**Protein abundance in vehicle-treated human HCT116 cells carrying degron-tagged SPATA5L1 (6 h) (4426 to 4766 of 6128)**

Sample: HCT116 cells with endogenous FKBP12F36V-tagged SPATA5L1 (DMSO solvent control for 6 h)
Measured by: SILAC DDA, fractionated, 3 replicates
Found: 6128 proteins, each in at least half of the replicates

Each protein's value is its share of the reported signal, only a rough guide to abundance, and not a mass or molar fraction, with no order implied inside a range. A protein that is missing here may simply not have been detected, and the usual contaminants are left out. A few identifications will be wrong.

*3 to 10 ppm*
ABRAXAS2
ACAD11
ACOT11
ACP2
ACSL5
ADARB1
AHDC1
AJUBA
AKAP11
ALAD
ANAPC2
ANK1
ANKLE2
ANKRD13A
APOBEC3C
ARFGEF1
ARHGAP10
ARHGAP27
ARHGEF28
ARL2BP
ARL6IP4
ARMC9
ASB6
ATF7IP
ATPAF2
BCAR1
BCKDHA
BOLA1
BRD1
BRD7
C17orf75
C18orf21
C2CD2
CAMK1D
CAPN7
CAPS
CBX6
CCDC32
CCDC88C
CCNH
CCNY
CD58
CDK6
CDK8
CEBPB
CENPC
CEP55
CEPT1
CHAC2
CHID1
CHMP4A
CHMP6
CHMP7
CLASP2
CLP1
CLU
CNOT6
COL12A1
CPA4
CPPED1
CRELD2
CYB5R2
CYP4F2
DAB2
DENND10/DENND10P1
DHRS3
DIAPH2
DICER1
DKK1
DLG3
DNAJB14
DNTTIP1
DOCK9
DVL1/DVL1P1
DYNLT1
DYRK1A
ELL
ELP4
ELP6
EMC10
EPHB4
EPN3
EPS8L1
ERBB2
ERGIC3
ETNK1
FAM107B
FAM83B
FAM83F
FAM8A1
FARP1
FARS2
FBXO21
FNBP1
FNBP1L
FRAS1
FTSJ1
FYTTD1
GCDH
GCFC2
GDPGP1
GEMIN2
GHDC
GIGYF1
GINS1
GLOD4
GNPDA2
GTF2H3
HAUS6
HEMK2
HMGN2
HOOK2
HSPE1-MOB4
HTT
ICMT
IFI35
IFIT5
INTS12
INTS8
IRF6
IRX4
ISG20L2
ITGB5
ITM2C
KATNB1
KDF1
KIAA1143
LENG9
LMAN2L
LMBRD1
LRATD2
LRCH4
MAL2
MAP1A
MAPRE2
MARK3
MED13
MED19
MED25
MED30
MED9
METAP1D
METTL8
MGA
MIEN1
MIER1
MKLN1
MKRN2
MMP24OS
MOCS3
MPG
MRM2
MRPL54
MSLN
MSRA
MT-ND1
MT2A/MT1X/MT1G
MTFMT
MTNAP1
MTRES1
MUL1
MYD88
MYO5B
N4BP1
NAA30
NAAA
NAF1
NCAPD3
NCAPG2
NDUFA11
NDUFS7
NEDD1
NEK7
NEU3
NF2
NFATC1
NFRKB
NGRN
NHSL1
NME7
NOTCH1
NRAS
NSMCE4A
NSRP1
NT5C3B
NT5DC3
NUDT12
ORC5
ORMDL2
OSGEPL1
OTULIN
PABIR2
PALS1
PARD6B
PARG
PARP2
PATL1
PDCD2
PDE6D
PEX5
PFKFB3
PHACTR4
PHF8
PHKG2
PHRF1
PIGG
PIP4P1
PLCH1
PLEKHA1
PLEKHO2
POGLUT1
POLA2
POLE4
POLR3C
POLR3E
POLR3F
POP7
PPFIA3
PPIL2
PPM1B
PPM1D
PPP1R13B
PPP1R16A
PRKCI
PRXL2B
PSMC3IP
PTPN2
PTPRA
PUS7L
RAB4A
RABL3
RABL6
RAI1
RASA1
RBM5
RBM7
RBMXL1
RBPMS2
RDH10
RELCH
RETREG3
RHOBTB3
RHPN2
RIOK3
RNASEH2B
RNF25
ROR2
RPS6KA4
RPUSD4
RUNX1
SCFD2
SCML2
SENP3
SERF2
SETDB1
SGPP1
SGTB
SH3BP5L
SHFL
SIAE
SLBP
SLC1A4
SLC20A1
SLC27A1
SLC2A6
SLC30A7
SLC30A9
SLC38A5
SLC39A10
SNF8
SNRNP27
SNUPN
SPAG1
SREBF2
SRR
STAU2
STIM2
STK38
STK38L
STX16
SUOX
SURF2
SVIL
TACC3
TAF8
TANC1
TCF7L2
TENT4B
TEX2
TFDP1
THADA
THEM4
TMEM161A
TMEM50B
TMEM65
TMEM70
TMT1B
TNFRSF10B
TNK1
TOE1
TOM1
TOP3A
TOP3B
TP53I11
TP53I3
TPRG1L
TPRN
TRUB2
TSC22D1
TSPYL1
TTC5
TTF1
TUBGCP4
TUBGCP6
UGT8
USP3
USP4
UXS1
VPS36
VPS37A
VPS51
VRK2
WASH3P/WASH2P/WASHC1/…
WASL
XPO6
YEATS4
ZC3H8
ZCCHC17
ZCCHC7
ZCCHC9
ZMAT2
ZNF217
ZNF316
ZNF451
ZNF574
ZNF609
ZNF687
ZNF768
ZNHIT2
ZNHIT6
ZYG11B